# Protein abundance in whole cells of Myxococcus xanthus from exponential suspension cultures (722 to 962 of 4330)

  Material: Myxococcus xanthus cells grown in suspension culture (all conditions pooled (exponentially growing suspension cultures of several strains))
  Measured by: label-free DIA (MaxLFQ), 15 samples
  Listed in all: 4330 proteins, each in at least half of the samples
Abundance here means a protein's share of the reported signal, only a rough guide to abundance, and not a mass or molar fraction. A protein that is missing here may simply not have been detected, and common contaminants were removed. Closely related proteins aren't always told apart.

  Glycerol 3-phosphate permease (glp)	0.023%
  Serine/threonine protein kinase (MXAN_5696)	0.023%
  N-acetyl-gamma-glutamyl-phosphate reductase (argC)	0.023%
  Cell division protein FtsZ (ftsZ)	0.023%
  DUF4476 domain-containing protein (MXAN_5530)	0.023%
  WD domain G-beta repeat protein (MXAN_1658)	0.023%
  Peptidase, M3 (Thimet oligopeptidase) family (MXAN_7104)	0.023%
  Putative ATP:cob(I)alamin adenosyltransferase (MXAN_5941)	0.023%
  ABC transporter, ATP-binding protein (MXAN_4586)	0.023%
  Tol-pal system protein YbgF (ygbF)	0.023%
  N-(5'-phosphoribosyl)anthranilate isomerase (trpF)	0.023%
  Thioredoxin domain protein (MXAN_6602)	0.023%
  Fumarylacetoacetate hydrolase family protein (MXAN_5926)	0.023%
  Aldehyde dehydrogenase (MXAN_6986)	0.023%
  ATPase, AAA family (MXAN_5695)	0.022%
  Ribosome-binding ATPase YchF (ychF)	0.022%
  Outer membrane protein beta-barrel domain-containing protein (MXAN_5809)	0.022%
  MaoC domain protein (MXAN_4672)	0.022%
  Putative lipoprotein (MXAN_4425)	0.022%
  Efflux transporter, RND family, MFP subunit (MXAN_4175)	0.022%
  Glucose-6-phosphate 1-dehydrogenase (zwf)	0.022%
  Chorismate synthase (aroC)	0.022%
  Putative phospho-2-dehydro-3-deoxyheptonate aldolase (MXAN_3219)	0.022%
  Uncharacterized protein (MXAN_1365)	0.022%
  N-acetyltransferase domain-containing protein (MXAN_3747)	0.022%
  Response regulator CheY4 (cheY4)	0.022%
  D-lysine 5,6-aminomutase, beta subunit (kamE)	0.022%
  Signal recognition particle protein (ffh)	0.022%
  Uncharacterized protein (MXAN_6751)	0.022%
  Histidine kinase (MXAN_0712)	0.022%
  Glycerol kinase (glpK)	0.022%
  Putative adenosylmethionine-8-amino-7-oxononanoate aminotransferase (MXAN_0318)	0.022%
  M18 family aminopeptidase (MXAN_2382)	0.022%
  Uncharacterized protein (MXAN_2499)	0.021%
  Phosphoribosylaminoimidazole-succinocarboxamide synthase (purC)	0.021%
  Oxidoreductase, aldo/keto reductase family (MXAN_7043)	0.021%
  GTPase (MXAN_5770)	0.021%
  Frizzy aggregation protein A (frzA)	0.021%
  Stringent starvation protein B (MXAN_2058)	0.021%
  GatB/Yqey domain protein (MXAN_5202)	0.021%
  3-hydroxyanthranilate 3,4-dioxygenase (nbaC)	0.021%
  Acetyltransferase, GNAT family (MXAN_3054)	0.021%
  Tetratricopeptide repeat protein (MXAN_1922)	0.021%
  Haloacid dehalogenase-like hydrolase (MXAN_2665)	0.021%
  PhoH family protein (MXAN_4738)	0.021%
  Uncharacterized protein (MXAN_2457)	0.021%
  ATP-dependent Clp protease, ATP-binding subunit ClpA (clpA)	0.021%
  Sec-independent protein translocase protein TatA (tatA)	0.021%
  Uncharacterized protein (MXAN_6981)	0.021%
  Bacterial surface antigen (D15) domain-containing protein (MXAN_1188)	0.021%
  Methyl-accepting chemotaxis protein (MXAN_6027)	0.021%
  Adventurous gliding motility protein CglE (MXAN_4866)	0.021%
  Putative lipoprotein (MXAN_5734)	0.021%
  Lipoprotein (MXAN_1426)	0.021%
  Amino acid adenyltransferase (MXAN_4305)	0.021%
  7-cyano-7-deazaguanine synthase (queC)	0.021%
  Carboxyl-terminal protease family protein (MXAN_5808)	0.021%
  Response regulator (MXAN_0732)	0.021%
  Putative lipoprotein (MXAN_0530)	0.021%
  Membrane protein insertase YidC (yidC)	0.021%
  Uncharacterized protein (MXAN_5793)	0.021%
  Carboxylate--amine ligase (MXAN_2939)	0.021%
  FHA domain protein (MXAN_2001)	0.021%
  Uncharacterized protein (MXAN_5162)	0.021%
  Fibronectin type III domain protein (MXAN_4796)	0.021%
  Putative cysteine synthase (MXAN_4171)	0.02%
  Major facilitator family transporter (MXAN_4887)	0.02%
  Polyketide synthase (MXAN_4297)	0.02%
  Peptide chain release factor 3 (prfC)	0.02%
  N-succinylarginine dihydrolase (astB)	0.02%
  Ribose 5-phosphate isomerase B (rpiB)	0.02%
  Suppressor of fused-like domain-containing protein (MXAN_0315)	0.02%
  DGPF domain protein (MXAN_6510)	0.02%
  2,3-bisphosphoglycerate-independent phosphoglycerate mutase (gpmI)	0.02%
  Peptidase family M22, nonpeptidase-like protein (MXAN_2559)	0.02%
  Thymidylate synthase (thyA)	0.02%
  Transcriptional regulator CarD (carD)	0.02%
  Cyclic nucleotide-binding domain protein (MXAN_2521)	0.02%
  Putative chemotaxis protein CheY (MXAN_6965)	0.02%
  Putative general secretion pathway protein L (MXAN_2504)	0.02%
  Non-ribosomal peptide synthetase (MXAN_4296)	0.02%
  Phosphoglucomutase (pgm)	0.02%
  Putative esterase (MXAN_4392)	0.02%
  RNA helicase DeaD (deaD)	0.02%
  ATP-dependent Clp protease ATP-binding subunit ClpX (clpX)	0.02%
  Methylmalonyl-CoA mutase, alpha subunit (mutB)	0.02%
  Uncharacterized protein (MXAN_6673)	0.02%
  Transcription termination factor Rho (rho)	0.02%
  Putative lipoprotein (MXAN_5228)	0.02%
  Putative lipoprotein (MXAN_5508)	0.02%
  Social gliding motility protein Tgl (tgl)	0.02%
  Phenylalanine--tRNA ligase alpha subunit (pheS)	0.02%
  Oxidoreductase, zinc-binding dehydrogenase family (MXAN_0845)	0.02%
  SsnA protein (ssnA)	0.02%
  Putative lipoprotein (MXAN_2831)	0.02%
  Uncharacterized protein (MXAN_3695)	0.019%
  Lipoprotein (MXAN_4387)	0.019%
  Uncharacterized protein (MXAN_4150)	0.019%
  Lipoprotein (MXAN_4400)	0.019%
  Glutamine--fructose-6-phosphate aminotransferase [isomerizing] (glmS)	0.019%
  NRDE family protein (MXAN_2803)	0.019%
  Adventurous gliding motility protein AgmX (agmX)	0.019%
  TIGR02265 family protein (MXAN_7408)	0.019%
  Amidohydrolase domain protein (MXAN_5705)	0.019%
  NYN domain-containing protein (MXAN_6701)	0.019%
  Methyl-accepting chemotaxis protein (MXAN_6962)	0.019%
  DNA-binding response regulator, Fis family (MXAN_6224)	0.019%
  CENP-V/GFA domain-containing protein (MXAN_5977)	0.019%
  Serine/threonine kinase associate protein KapA (kapA)	0.019%
  Uncharacterized protein (MXAN_3723)	0.019%
  Choloylglycine hydrolase family protein (MXAN_5407)	0.019%
  Molybdenum cofactor biosynthesis protein B (moaB)	0.019%
  Putative glutamine-dependent NAD+ synthetase (MXAN_6851)	0.019%
  Aromatic amino acid hydroxylase, biopterin-dependent (MXAN_5127)	0.019%
  2-aminomuconate deaminase (MXAN_0920)	0.019%
  Peptidase M1 membrane alanine aminopeptidase domain-containing protein (MXAN_3159)	0.019%
  SGNH/GDSL hydrolase family protein (MXAN_0133)	0.019%
  Outer membrane protein beta-barrel domain-containing protein (MXAN_5716)	0.019%
  ParBC domain-containing protein (padC)	0.019%
  Kinesin (MXAN_3009)	0.019%
  Argininosuccinate synthase (argG)	0.019%
  Cytochrome c oxidase, subunit I (ctaD)	0.019%
  PspA/IM30 family protein (MXAN_5703)	0.019%
  Enoyl-CoA hydratase/isomerase family protein (MXAN_5841)	0.019%
  Kynurenine 3-monooxygenase (kmo)	0.019%
  Beta-ketoacyl synthase family protein (MXAN_5868)	0.019%
  33 kDa chaperonin (MXAN_1073)	0.019%
  RNA methyltransferase, TrmH family, group 3 (MXAN_3063)	0.019%
  SCP2 domain-containing protein (MXAN_3475)	0.019%
  Large ribosomal subunit protein bL32 (rpmF)	0.019%
  Uncharacterized protein (MXAN_1651)	0.019%
  Acyl carrier protein (MXAN_3949)	0.019%
  Non-ribosomal peptide synthetase (MXAN_4078)	0.019%
  Outer membrane beta-barrel domain-containing protein (MXAN_2539)	0.019%
  Cyclic nucleotide-binding domain protein (MXAN_2702)	0.019%
  Methylenetetrahydrofolate reductase (metF)	0.018%
  Lipoprotein, BMP family (MXAN_5711)	0.018%
  S-methyl-5'-thioadenosine phosphorylase (mtaP)	0.018%
  WD40-like repeat/amidohydrolase domain protein (MXAN_0075)	0.018%
  TldD protein (tldD)	0.018%
  Ribosomal protein L11 methyltransferase (prmA)	0.018%
  Lysine--tRNA ligase (lysS)	0.018%
  3-deoxy-D-manno-octulosonate 8-phosphate phosphatase (kdsC)	0.018%
  Ig-like domain-containing protein (MXAN_5752)	0.018%
  Extracellular protease domain protein (MXAN_6539)	0.018%
  Amidophosphoribosyltransferase (purF)	0.018%
  Ribulose-phosphate 3-epimerase (rpe)	0.018%
  Oligopeptide transporter, OPT family (MXAN_3356)	0.018%
  Uncharacterized protein (MXAN_5047)	0.018%
  Histidinol-phosphate aminotransferase (hisC)	0.018%
  Glutathione-disulfide reductase (gor)	0.018%
  TonB-dependent receptor (MXAN_6911)	0.018%
  Peptidase, M20 (Glutamate carboxypeptidase) family (MXAN_6011)	0.018%
  Cytochrome c oxidase, subunit III (coxC)	0.018%
  Aha1 domain protein (MXAN_2836)	0.018%
  Porphobilinogen deaminase (hemC)	0.018%
  Protein translocase subunit SecE (secE)	0.018%
  Phosphopantothenoylcysteine decarboxylase/phosphopantothenate--cysteine ligase (coaBC)	0.018%
  Peptidase, M14 family (MXAN_0964)	0.018%
  Tetratricopeptide repeat protein (MXAN_1923)	0.018%
  Orotidine 5'-phosphate decarboxylase (pyrF)	0.018%
  Putative branched-chain amino acid ABC transporter, ATP-binding protein (MXAN_6661)	0.018%
  Putative lipoprotein (MXAN_3992)	0.018%
  Endolytic murein transglycosylase (agmT)	0.018%
  Putative membrane protein (MXAN_6520)	0.018%
  Isoleucine--tRNA ligase (ileS)	0.018%
  Polyprenyl synthase family protein (MXAN_3678)	0.018%
  ATP-dependent zinc metalloprotease FtsH (ftsH)	0.018%
  Cytochrome P450 family protein (MXAN_1743)	0.018%
  HAD-superfamily subfamily IB hydrolase, TIGR01490 (MXAN_1530)	0.018%
  YicC family protein (MXAN_4706)	0.017%
  Putative lipoprotein (MXAN_5331)	0.017%
  Hydrolase, alpha/beta fold family (MXAN_3278)	0.017%
  Knr4/Smi1-like domain-containing protein (MXAN_1627)	0.017%
  Putative lipoprotein (MXAN_3971)	0.017%
  Glycine oxidase ThiO (thiO)	0.017%
  UDP-3-O-acylglucosamine N-acyltransferase (lpxD)	0.017%
  Putative lipoprotein (MXAN_7113)	0.017%
  Peptidyl-prolyl cis-trans isomerase (MXAN_3584)	0.017%
  Fungal lipase-type domain-containing protein (MXAN_3434)	0.017%
  Putative lipoprotein (MXAN_7220)	0.017%
  Transcription factor zinc-finger domain-containing protein (MXAN_1461)	0.017%
  Putative dTDP-4-dehydrorhamnose reductase (MXAN_4612)	0.017%
  Peptidase, M16B family member (MXAN_7497)	0.017%
  Glutathione S-transferase family protein (MXAN_4035)	0.017%
  Polyketide synthase type I (MXAN_4300)	0.017%
  DUF1877 domain-containing protein (MXAN_1109)	0.017%
  MotA/TolQ/ExbB proton channel family protein (MXAN_3003)	0.017%
  PhoH family protein (MXAN_3188)	0.017%
  Putative lipoprotein (MXAN_3102)	0.017%
  Spermatogenesis-associated protein 20-like TRX domain-containing protein (MXAN_5954)	0.017%
  Transcriptional regulator MrpC (mrpC)	0.017%
  FtsK/SpoIIIE family protein (MXAN_1460)	0.017%
  Transcriptional regulator, LuxR family (MXAN_2230)	0.017%
  SWIM zinc finger domain protein (MXAN_0141)	0.017%
  Uncharacterized protein (MXAN_5727)	0.017%
  Semialdehyde dehydrogenase family protein (MXAN_2560)	0.017%
  Outer membrane beta-barrel domain-containing protein (MXAN_2540)	0.017%
  Poly(A) polymerase I (pcnB)	0.017%
  Carbonic anhydrase (cynT)	0.017%
  Uncharacterized protein (MXAN_5989)	0.017%
  Uncharacterized protein (MXAN_2036)	0.017%
  Putative lipoprotein (MXAN_1162)	0.017%
  Putative cysteine synthase (MXAN_0992)	0.017%
  4-hydroxy-tetrahydrodipicolinate reductase (dapB)	0.017%
  ABC transporter, permease protein (MXAN_2429)	0.017%
  Uncharacterized protein (MXAN_4685)	0.017%
  Putative transcriptional regulator (MXAN_5814)	0.017%
  Protein phosphatase/cyclic nucleotide-binding domain protein (MXAN_4398)	0.017%
  Putative phytase (MXAN_5326)	0.017%
  Type II secretion system protein F domain protein (MXAN_4651)	0.017%
  D-alanine--D-alanine ligase (ddl)	0.017%
  Adenosine/AMP deaminase family protein (MXAN_3029)	0.017%
  Transcriptional regulator, LysR family (MXAN_1402)	0.017%
  Uroporphyrinogen decarboxylase (hemE)	0.017%
  Putative sphingosine-1-phosphate lyase (MXAN_2880)	0.017%
  Dihydrodipicolinate synthase family protein (MXAN_6203)	0.017%
  Peptidyl-prolyl cis-trans isomerase (MXAN_3763)	0.017%
  Putative long-chain-fatty-acid CoA ligase (MXAN_1528)	0.017%
  Rhodanese domain protein (MXAN_0199)	0.017%
  PEGA domain-containing protein (MXAN_2481)	0.017%
  Deoxynucleoside kinase family protein (MXAN_2054)	0.017%
  Uncharacterized protein (MXAN_3234)	0.017%
  Uncharacterized protein (MXAN_3953)	0.017%
  Alpha-1,4 glucan phosphorylase (glgP)	0.017%
  GTPase Obg (obg)	0.017%
  Hemin ABC transporter, periplasmic hemin-binding protein (MXAN_1319)	0.017%
  Peptidase, M16 (Pitrilysin) family (MXAN_2092)	0.017%
  Putative transporter (MXAN_6785)	0.017%
  DUF2058 family protein (MXAN_1417)	0.016%
  MJ0042 family finger-like domain protein (MXAN_5723)	0.016%
  Thioredoxin family protein (MXAN_1913)	0.016%
  Biotin/lipoic acid binding domain protein (MXAN_5594)	0.016%
  Outer membrane protein beta-barrel domain-containing protein (MXAN_7317)	0.016%
  Uroporphyrinogen-III synthase (hemD)	0.016%
  Transporter, MotA/TolQ/ExbB proton channel family (MXAN_5753)	0.016%
  Peptide deformylase (def)	0.016%
  Nicotinate-nucleotide pyrophosphorylase (nadC)	0.016%
  HTH OST-type domain-containing protein (MXAN_0030)	0.016%
  Polyketide cyclase (MXAN_6187)	0.016%
  FHA domain protein (MXAN_3104)	0.016%